PC 22:0_18:1

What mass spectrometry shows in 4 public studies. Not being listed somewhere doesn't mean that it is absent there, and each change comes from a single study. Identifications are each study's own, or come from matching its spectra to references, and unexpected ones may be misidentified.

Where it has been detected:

- basal ganglia (Mus musculus) | 2 studies
- cerebellum (Mus musculus) | 2 studies
- cerebral cortex (Mus musculus) | 2 studies
- hippocampus (Mus musculus) | 2 studies
- hypothalamus (Mus musculus) | 2 studies
- medulla (Mus musculus) | 2 studies
- midbrain (Mus musculus) | 2 studies
- pons (Mus musculus) | 2 studies
- thalamus (Mus musculus) | 2 studies
- HEK293 cells (Homo sapiens) | 1 study
- brain (Mus musculus) | 1 study
- brown adipose tissue (Mus musculus) | 1 study
- skeletal muscle (Mus musculus) | 1 study
- small intestine (Mus musculus) | 1 study
- olfactory bulb (Mus musculus) | 1 study
- ear skin (Mus musculus) | 1 study
- aerial parts (Oryza sativa) | 1 study
- aerial parts (Solanum melongena) | 1 study

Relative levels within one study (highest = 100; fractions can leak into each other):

- Mus musculus: medulla 100, pons 85, cerebellum 56, hypothalamus 45, down to olfactory bulb 15

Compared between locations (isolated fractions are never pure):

- olfactory bulb vs cerebral cortex — brain regions of 92-week-old wild-type C57BL/6N mice — 1.6-fold lower (n=15)